**CELSR2 – Cadherin EGF LAG seven-pass G-type receptor 2, Homo sapiens [Q9HCU4]**

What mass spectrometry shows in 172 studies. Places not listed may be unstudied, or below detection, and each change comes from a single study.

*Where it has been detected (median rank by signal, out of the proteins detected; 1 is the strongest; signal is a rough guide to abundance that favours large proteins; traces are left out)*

- iPSC-derived neural cells: no. 840 of 8300 (1 study)
- cerebrospinal fluid: no. 370 of 910 (16 studies, middle half 330 to 460)
- MCF7 and T47D cells: no. 1200 of 7400 (1 study)
- COR-L24 cells: no. 1500 of 8500 (1 study)
- D283 Med cells: no. 1600 of 9600 (1 study)
- LGG275 astrocytoma cells: no. 1300 of 5300 (1 study)
- hippocampal graft (Homo sapiens with Mus musculus): no. 1700 of 7600 (1 study)
- organotypic epidermis: no. 1600 of 6700 (1 study)
- iPSC-derived neuronal cells: no. 1900 of 7600 (1 study)
- U251 cells: no. 2000 of 6600 (2 studies, 820 to 3200)
- MCF-7 cells: no. 2100 of 6400 (20 studies, middle half 1600 to 3500)
- iPSC-derived astrocytes: no. 2200 of 6800 (3 studies, 1600 to 2500)
- prefrontal cortex: no. 2600 of 8500 (1 study)
- iPSC-derived astrocytes (Homo sapiens with JC polyomavirus): no. 2600 of 7600 (1 study)
- neural stem cells: no. 2700 of 8400 (2 studies, 2600 to 2800)
- brain organoids (Homo sapiens with Oropouche virus): no. 2200 of 5200 (1 study)
- induced neurons: no. 2700 of 7600 (3 studies, 1100 to 5300)
- neural stem cell spheroids: no. 1600 of 2600 (1 study)
- ARPE-19 cells: no. 3000 of 8300 (1 study)
- T47D cells: no. 2800 of 6900 (1 study)
- MCF10A cells: no. 2700 of 6300 (3 studies, 1600 to 5700)
- iPSC-derived neurons: no. 3000 of 7500 (2 studies, 2800 to 3200)
- N/TERT-1 keratinocytes: no. 2900 of 6900 (1 study)
- hippocampus: no. 2300 of 4200 (3 studies, 2300 to 2900)
- white matter: no. 3100 of 6900 (1 study)
- anterior lens capsule: no. 2800 of 5500 (1 study)
- high-grade glioma: no. 2600 of 4600 (1 study)
- skin organoid epidermis: no. 3300 of 7100 (1 study)
- craniopharyngioma: no. 2300 of 3600 (1 study)
- Ishikawa cells: no. 3300 of 6800 (1 study)
- iPSC-derived midbrain progenitor cells: no. 3300 of 6700 (1 study)
- retinal pigment epithelium: no. 3500 of 7100 (1 study)
- pluripotent stem cell-derived neurons: no. 2600 of 4100 (1 study)
- SK-OV-3 cells: no. 2600 of 3900 (1 study)
- ovarian tumor: no. 3800 of 8100 (2 studies, 3700 to 4000)
- BT-549 cells: no. 3600 of 7000 (1 study)
- OVCAR-3 cells: no. 4000 of 8700 (2 studies, 3500 to 4500)
- frontal cortex: no. 3200 of 5500 (2 studies, 2200 to 4300)
- BT-20 cells: no. 4000 of 8100 (1 study)
- cortical organoids: no. 3500 of 6100 (1 study)
- cerebral organoids: no. 3900 of 7500 (3 studies, 2700 to 4000)
- CA1 region of hippocampus: no. 3400 of 5300 (1 study)
- Merkel cell carcinoma xenograft tumor (Homo sapiens with Mus musculus): no. 4800 of 11000 (1 study)
- esophagus: no. 3700 of 6000 (1 study)
- SKOV3-IP1 cells: no. 3800 of 6300 (1 study)
- perirhinal cortex: no. 3400 of 4900 (1 study)
- medulloblastoma: no. 4300 of 7700 (2 studies, 3800 to 4800)
- HAP1 cells: no. 4500 of 8200 (2 studies, 3400 to 5600)
- embryonic stem cells: no. 4900 of 9300 (2 studies, 4400 to 5500)
- MDA-MB-468 cells: no. 5400 of 11000 (1 study)
- iPSC-derived dopaminergic neurons: no. 4900 of 8800 (1 study)
- luminal progenitor cells: no. 4000 of 5800 (1 study)
- embryoid bodies: no. 5000 of 9000 (1 study)
- proximal tubular epithelial cells: no. 4200 of 6400 (1 study)
- neural progenitor cells: no. 4600 of 7500 (2 studies, 4400 to 4800)
- medulloblastoma tumor: no. 4900 of 8300 (1 study)
- kidney cortex: no. 4200 of 6200 (1 study)
- LS180 cells: no. 5700 of 11000 (1 study)
- skin tumor: no. 4500 of 6500 (1 study)
- HT-1080 cells: no. 5500 of 8900 (1 study)
- iPSC-derived retinal pigment epithelium: no. 5100 of 7600 (1 study)
- induced pluripotent stem cells: no. 5400 of 7900 (4 studies, 4800 to 6600)
- SH-SY5Y cells: no. 5900 of 9400 (3 studies, 5600 to 6500)
- MAST109 cells: no. 5700 of 8700 (1 study)
- Mast97 cells: no. 5700 of 8700 (1 study)
- HEK293 cells: no. 6100 of 9800 (2 studies, 5600 to 6500)
- foreskin fibroblasts: no. 5800 of 9000 (1 study)
- PANC-1 cells: no. 5800 of 8600 (1 study)
- SK-MEL-28 cells: no. 7500 of 11000 (1 study)

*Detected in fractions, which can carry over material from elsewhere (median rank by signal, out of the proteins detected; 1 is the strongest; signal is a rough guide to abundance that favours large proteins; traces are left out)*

- HaCaT cells, cell surface: no. 77 of 1100 (1 study)
- iPSC-derived astrocytes, extracellular vesicles: no. 330 of 3600 (1 study)
- iPSC-derived astrocytes, extracellular vesicles (Homo sapiens with JC polyomavirus): no. 340 of 3600 (1 study)
- BEL-1 cells, cell surface: no. 270 of 2300 (1 study)
- MCF-7 cells, extracellular vesicles: no. 280 of 2100 (3 studies, 13 to 490)
- SEM cells, cell surface: no. 330 of 2400 (1 study)
- RS4;11 cells, cell surface: no. 370 of 2600 (1 study)
- HEK293T cells, extracellular vesicles: no. 470 of 3400 (2 studies, 420 to 510)
- B-ALL cell lines, cell surface: no. 220 of 750 (1 study)
- T128 cells, cell surface: no. 430 of 2800 (1 study)
- TOM-1 cells, cell surface: no. 400 of 2300 (1 study)
- PANC-1 cells, cell surface: no. 320 of 1400 (1 study)
- colorectal cancer organoids, culture medium: no. 540 of 3700 (1 study)
- cerebrospinal fluid, bead-enriched fraction: no. 350 of 1500 (1 study)
- REH cells, cell surface: no. 460 of 2300 (1 study)
- N/TERT keratinocytes, cell surface: no. 570 of 2800 (1 study)
- HF-TERT fibroblasts, cell surface (Homo sapiens with human cytomegalovirus): no. 460 of 1700 (1 study)
- iPSC-derived astrocytes, culture medium: no. 670 of 3100 (1 study)
- metastatic melanoma tissue, extracellular vesicles: no. 1000 of 6000 (1 study)
- MDA-MB-468 cells, culture medium: no. 650 of 2400 (1 study)
- spinal cord, synaptoneurosomes: no. 1100 of 5500 (1 study)
- plasma cells, cell surface: no. 910 of 3500 (1 study)
- angular gyrus, sarkosyl-insoluble fraction: no. 1500 of 7500 (1 study)
- hippocampus, RIPA buffer extract: no. 1100 of 4200 (1 study)

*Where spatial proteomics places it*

- plasma membrane: U2OS cells, HEK293 cells

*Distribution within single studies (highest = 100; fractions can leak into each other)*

- upper aerodigestive tract cancer cell lines 100, bone cancer cell lines 48, endometrium cancer cell lines 47, biliary tract cancer cell lines 44, down to haematopoietic and lymphoid cancer cell lines 16
- MCF7 cells 100, HCC70 cells 61, LCC2 cells 44, SK-BR-3 cells 40, down to BT-549 cells 31
- MCF7 cells 100, T47D cells 35, CAL-51 cells 31, HCC1143 cells 30, down to MDA-MB-157 cells 22
- TOM-1 cells cell surface 100, BEL-1 cells cell surface 93, SEM cells cell surface 88, REH cells cell surface 58, down to KOPN-8 cells cell surface 3
- MHH-CALL-3 cells 100, NALM-6 cells 95, Kasumi-10 cells 92, COG-LL-394h cells 88, down to COG-LL-356h cells 28
- COR-L24 cells 100, KYSE-270 cells 3
- NCI-H1437 cells culture medium 100, NCI-H23 cells culture medium 19, NCI-H1975 cells culture medium 14

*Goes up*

- day 25 vs day 0 of differentiation [human cerebral organoids derived from stem cells]: 1.8-fold (n=4)
- day 43 vs day 0 of differentiation [human cerebral organoids derived from stem cells]: 2.1-fold (n=4)
- day 70 vs day 0 of differentiation [human cerebral organoids derived from stem cells]: 1.6-fold (n=4)
- day 120 vs day 0 of differentiation [human cerebral organoids derived from stem cells]: 1.5-fold (n=4)
- cortical organoids (IDMA medium) vs undifferentiated iPSCs [10-week cortical organoids differentiated from human induced pluripotent stem cells vs human induced pluripotent stem cells (UCLiOO017-A-1 line)]: quantified only in IDMA organoid (n=3)
- cortical organoids (BrainPhys medium) vs undifferentiated iPSCs [10-week cortical organoids differentiated from human induced pluripotent stem cells vs human induced pluripotent stem cells (UCLiOO017-A-1 line)]: quantified only in BrainPhys organoid (n=3)
- 14 days of differentiation (PBS) vs undifferentiated [human neural stem cells differentiated in culture for 14 days vs human neural stem cells in culture]: 2-fold (n=3)
- 5 µM FRB56 vs untreated [patient-derived GNS166 glioma stem cells cultured as adherent neural stem cell cultures]: 1.5-fold (n=4)
- TSPAN2 overexpression vs CD63 overexpression [extracellular vesicles from human HEK-293T cells]: 2.9-fold (n=3)
- cPDS vs untreated [human HEK293T cells]: 2.2-fold (n=5)
- Ngn2-induced neurons (18 days) vs hiPSCs [human hiPSC-derived Ngn2-induced neurons vs human hiPSCs]: 15-fold (n=2)
- day 2 vs day 0 of neuronal differentiation [H9 human embryonic stem cells differentiating into induced neurons by NGN2 induction]: 1.9-fold (n=2)
- day 4 vs day 0 of neuronal differentiation [H9 human embryonic stem cells differentiating into induced neurons by NGN2 induction]: 3.2-fold (n=2)
- day 6 vs day 0 of neuronal differentiation [H9 human embryonic stem cells differentiating into induced neurons by NGN2 induction]: 5.1-fold (n=2)
- day 8 vs day 0 of neuronal differentiation [H9 human embryonic stem cells differentiating into induced neurons by NGN2 induction]: 5-fold (n=2); this study has 2 more such comparisons
- day 14 of neuronal induction vs undifferentiated iPSCs [human iPSC-derived cells carrying doxycycline-inducible NGN2, cultured feeder-free]: 1.8-fold (n=3)
- passage 0 vs day 17 of differentiation [human induced pluripotent stem cells differentiated into keratinocytes in culture]: 2.2-fold (n=5)
- day 3 of neuronal differentiation vs undifferentiated iPSCs [human KOLF2.1J iPSCs differentiated into neurons in culture]: 5.3-fold (n=5)
- day 7 of neuronal differentiation vs undifferentiated iPSCs [human KOLF2.1J iPSCs differentiated into neurons in culture]: 5-fold (n=5)
- day 10 of neuronal differentiation vs undifferentiated iPSCs [human KOLF2.1J iPSCs differentiated into neurons in culture]: 2.5-fold (n=5)
- day 14 of neuronal differentiation vs undifferentiated iPSCs [human KOLF2.1J iPSCs differentiated into neurons in culture]: 2.1-fold (n=5)
- day 21 of neuronal differentiation vs undifferentiated iPSCs [human KOLF2.1J iPSCs differentiated into neurons in culture]: 2.1-fold (n=5)
- day 3 vs day 0 of doxycycline-induced NGN3 differentiation [human NGN3-inducible iPSC-derived neurons (NGN3m line) differentiated in culture]: quantified only in Day 3 (n=3)
- day 5 vs day 0 of doxycycline-induced NGN3 differentiation [human NGN3-inducible iPSC-derived neurons (NGN3m line) differentiated in culture]: quantified only in Day 5 (n=3)
- day 5 vs day 3 of doxycycline-induced NGN3 differentiation [human NGN3-inducible iPSC-derived neurons (NGN3m line) differentiated in culture]: 1.9-fold (n=3)
- ATP6V1E1 knockdown vs non-targeting control [lysosomes isolated by Lyso-IP from human K562 CRISPRi cells (total lysosomal extract)]: 3-fold (n=3)
- squamous cell carcinoma vs adenocarcinoma [early-stage non-small cell lung cancer tumours]: 2-fold (n=32)
- large cell neuroendocrine carcinoma vs adenocarcinoma [early-stage non-small cell lung cancer tumours]: 1.4-fold (n=10)
- day 21 neural stem cells vs day 0 iPSCs [3D neural stem cell spheroids derived from human SBAD2 iPSCs by neural induction vs human SBAD2 induced pluripotent stem cells]: quantified only in D21 control (n=5)
- day 3 vs day 0 of neuronal induction, 2D culture [human ReNcell neural stem cells differentiated into neurons]: 2.9-fold (n=2)
- day 8 vs day 0 of neuronal induction, 2D culture [human ReNcell neural stem cells differentiated into neurons]: 3.3-fold (n=2)
- day 18 vs day 0 of neuronal induction, 2D culture [human ReNcell neural stem cells differentiated into neurons]: 2.3-fold (n=2)
- day 3 vs day 0 of neuronal induction, 3D culture [human ReNcell neural stem cells differentiated into neurons]: 2-fold (n=2); this study has 2 more such comparisons
- retinoic acid in 10% FBS for 6 days vs undifferentiated [human SH-SY5Y neuroblastoma cells]: 4.1-fold (n=3)
- DOT1L inhibitor plus EZH2 inhibitor vs DMSO [human SU-DHL-6 diffuse large B cell lymphoma cells]: 1.5-fold (n=4)
- 2% DMSO vs N2B27 medium without DMSO [human naive pluripotent stem cells differentiated in 2D culture toward trophectoderm]: 1.7-fold

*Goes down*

- SARS-CoV infection vs mock, both vehicle-treated [primary normal human bronchial epithelial cells (NHBE) grown in culture]: 2-fold (n=6)
- SARS-CoV-2 infection vs mock, both vehicle-treated [primary normal human bronchial epithelial cells (NHBE) grown in culture]: quantified only in mock vehicle (n=6)
- 0.1% blood spike-in vs no blood [cerebrospinal fluid from human donors]: 1.9-fold (n=4)
- invasive carcinoma vs FOXJ1-negative epithelium [laser-microdissected epithelial cells from human fallopian tube lesions and high-grade serous carcinoma]: 1.7-fold (n=6)
- CB039 (24 h) vs DMSO [human HCT-116 colon cancer cells]: 1.6-fold (n=4)
- auxin-induced UPF1 depletion (18 h) vs DMSO [human HCT116 cells with auxin-inducible degron-tagged UPF1]: 1.8-fold (n=5)
- auxin-induced UPF1 depletion (24 h) vs DMSO [human HCT116 cells with auxin-inducible degron-tagged UPF1]: 1.9-fold (n=4)
- hypoxia (1% O2, 1 week) vs normoxia (21% O2) [human HEK293 wild-type cells]: 5-fold (n=3)
- chronic heat stress 39 °C for 1 day vs 37 °C, wild type [human HEK293T cells]: 6.8-fold (n=3)
- narciclasine (24 h) vs DMSO [human HMC3 microglial cells]: 2.2-fold (n=3)
- Torin2 (24 h) vs DMSO [human HMC3 microglial cells]: 1.6-fold (n=3)
- elesclomol with CuCl2 vs vehicle (DMSO) [human HT-1080 fibrosarcoma cells]: 1.9-fold (n=3)
- induced hepatocytes vs iPSCs, both control [induced hepatocytes differentiated from human iPSCs in culture vs human induced pluripotent stem cells]: 1.7-fold (n=5)
- JC polyomavirus infection (day 14) vs mock infection [small extracellular vesicles from the supernatant of human iPSC-derived astrocytes]: 1.6-fold (n=4)
- TNFα and IL-1β stimulation (14 days) vs unstimulated [small extracellular vesicles from the supernatant of human iPSC-derived astrocytes]: 2.3-fold (n=5)
- day 17 of differentiation vs day 0 [human induced pluripotent stem cells differentiated into keratinocytes in culture]: 3.5-fold (n=5)
- day 4 of differentiation vs day 0 iPSCs [human Ff-I01 iPSCs differentiated into hepatocyte-like cells in 2D culture]: 2-fold (n=2)
- day 13 of differentiation vs day 0 iPSCs [human Ff-I01 iPSCs differentiated into hepatocyte-like cells in 2D culture]: 3.7-fold (n=3)
- co-culture with neural progenitor cells vs spheroids alone [human MCF-7 breast cancer cells FACS-sorted from 3D spheroids]: 1.8-fold (n=4)
- STARD7 shRNA knockdown vs control shRNA [human MCF7 breast cancer cells]: 1.8-fold (n=3)
- long-term estrogen-deprived (LTED) vs parental, both serum-starved and unstimulated [human MCF7 breast cancer cells]: 12-fold (n=3)
- tamoxifen-resistant (TAMR) vs parental, both serum-starved and unstimulated [human MCF7 breast cancer cells]: 7.4-fold (n=3)
- long-term estrogen-deprived (LTED) cells in their own estrogen-free medium vs parental cells in normal medium [human MCF7 breast cancer cells]: 6.2-fold (n=3)
- tamoxifen-resistant (TAMR) cells with 4-hydroxytamoxifen vs parental cells in normal medium [human MCF7 breast cancer cells]: 5.2-fold (n=3)
- long-term estrogen deprivation vs parental regular medium [human MCF7 breast cancer cells]: 10-fold (n=3)
- IFN-γ (48 h) vs no IFN-γ, both with PTP4A1 siRNA [human NCI-H1944 lung adenocarcinoma cells]: 1.4-fold (n=3)
- 12 h after enzymatic dissociation vs undissociated monolayer [human induced pluripotent stem cell-derived retinal pigment epithelium monolayers]: 2-fold (n=3)
- 48 h after enzymatic dissociation vs undissociated monolayer [human induced pluripotent stem cell-derived retinal pigment epithelium monolayers]: 2.4-fold (n=3)
- temozolomide for 3 days vs untreated [human U251 glioblastoma cells under continuous temozolomide treatment]: 1.6-fold (n=5)
- temozolomide for 6 days vs untreated [human U251 glioblastoma cells under continuous temozolomide treatment]: 3.3-fold (n=5)
- temozolomide for 10 days vs untreated [human U251 glioblastoma cells under continuous temozolomide treatment]: 2.1-fold (n=5)

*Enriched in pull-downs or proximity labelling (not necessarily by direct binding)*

- FLAG-SPSB1 pull-down vs empty vector pull-down [anti-FLAG pull-downs from human 293FT cells]: quantified only in SPSB1 bait (n=4)
- anti-PD-L1 proximity biotinylation pull-down vs IgG1 isotype control [streptavidin pull-downs of surface proximity-biotinylated proteins from human BLM melanoma cells]: 3.3-fold (n=3)
- nanoparticle set A enrichment vs no nanoparticles [human cerebrospinal fluid peptides in the flow-through of mixed-mode anion exchange glycopeptide enrichment]: 7-fold (n=2)
- furan-biotin BF with NBS oxidation vs DMSO only [avidin pull-downs from cultured human epithelial cells surface-labelled on ice]: quantified only in BF + NBS (n=3)
- furan-biotin BF6 with NBS oxidation vs DMSO only [avidin pull-downs from cultured human epithelial cells surface-labelled on ice]: quantified only in BF6 + NBS (n=3)
- EPHB6-BirA*-FLAG pull-down vs YFP-BirA*-FLAG control [streptavidin pull-downs from human Flp-In T-REx HEK293 cells expressing BirA* fusion proteins, treated with tetracycline and biotin]: quantified only in EPHB6 bait (n=3)
- biotinylated glycoproteins vs non-biotinylated background, parental cells [cell surface of human 293T cells]: 200-fold (n=4)
- biotinylated glycoproteins vs non-biotinylated background, TECPR2 mutant cells [cell surface of human 293T cells]: 450-fold (n=4)
- miniTurbo-CSNK1G1 (30 min biotin) vs miniTurbo-V5 alone (60 min biotin) [streptavidin pull-downs from human HEK293T cells]: quantified only in CK1γ1 bait (n=3)
- miniTurbo-CSNK1G2 (30 min biotin) vs miniTurbo-V5 alone (60 min biotin) [streptavidin pull-downs from human HEK293T cells]: quantified only in CK1γ2 bait (n=3)
- miniTurbo-CSNK1G3 (30 min biotin) vs miniTurbo-V5 alone (60 min biotin) [streptavidin pull-downs from human HEK293T cells]: quantified only in CK1γ3 bait (n=3)
- EPHA2-BirA*-FLAG BioID vs YFP-BirA*-FLAG control [streptavidin pull-downs from human HEK293 T-REx cells expressing BirA*-FLAG fusions, induced with tetracycline and treated with biotin]: quantified only in EPHA2 BioID (n=3)
- PRICKLE3 miniTurboID vs miniTurboID alone [streptavidin pull-downs of biotinylated proteins from human HEK293 T-REx cells expressing miniTurboID-V5]: 40-fold (n=5)
- TLR7 probe vs IgG control [streptavidin pull-downs of cell-surface proximity-labelled human MEL562 melanoma cells]: quantified only in TLR7 probe (n=3)
- Ac4GalNAz-labelled pull-down vs vehicle (DMSO) pull-down [streptavidin pull-downs of newly synthesized extracellular matrix proteins from human NCI-H358 lung carcinoma cell tumoroids]: quantified only in tumoroid Ac4GalNAz (n=4)
- surface-biotinylated capture vs control capture, hypoxia [streptavidin pull-downs from patient-derived glioblastoma culture U3017MG]: 5-fold (n=3)
- endocytosed biotinylated capture vs control capture, hypoxia [streptavidin pull-downs from patient-derived glioblastoma culture U3017MG]: 7.4-fold (n=3)

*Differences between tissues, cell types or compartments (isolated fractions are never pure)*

- late vs early endosomes, infected without amphotericin B [Homo sapiens A549 cells]: 1.5-fold lower (n=3)
- extracellular vesicles vs input CSF [Homo sapiens cerebrospinal fluid]: 3.2-fold lower (n=2, technical repeats)
- FOXJ1-positive vs FOXJ1-negative epithelium [laser-microdissected epithelial cells from human fallopian tube lesions and high-grade serous carcinoma]: 1.7-fold lower (n=25)
- CD44-negative GLAST-negative oligodendrocyte-like cells vs CD44-positive GLAST-positive astrocyte-like cells [sorted cells of the IDH1-mutant astrocytoma-derived line LGG275 after growth factor withdrawal]: 2.8-fold lower (n=3)
- RS4;11 B-ALL cells vs EBV B lymphoblastoid cells [Homo sapiens cell surface]: 14-fold higher (n=3)

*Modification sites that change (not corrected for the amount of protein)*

- S2648 phosphorylation (Q9HCU4): MRTX1257 (24 h) vs DMSO [human NCI-H358 lung cancer cells]: 1.4-fold higher (n=4)
- S2648 phosphorylation (Q9HCU4): 10% serum (10 min) vs untreated [human HaCaT cells]: 6.6-fold lower (n=4)
- S2648 phosphorylation (Q9HCU4): long-term estrogen-deprived (LTED) vs parental, both serum-starved and unstimulated [human MCF7 breast cancer cells]: 46-fold lower (n=3)
- S2648 phosphorylation (Q9HCU4): tamoxifen-resistant (TAMR) vs parental, both serum-starved and unstimulated [human MCF7 breast cancer cells]: 16-fold lower (n=3)
- S2648 phosphorylation (Q9HCU4): 10% serum (10 min) vs untreated [human ML-1 cells]: 2.3-fold lower (n=4)
- S2648 phosphorylation (Q9HCU4): kinase-dead DYRK1A(K188R)-SFB vs wild-type DYRK1A-SFB overexpression [human RPE-1 retinal pigment epithelial cells]: 1.6-fold lower (n=4)
- S2675 phosphorylation (Q9HCU4): 10% serum (10 min) vs untreated [human HaCaT cells]: 5.8-fold lower (n=4)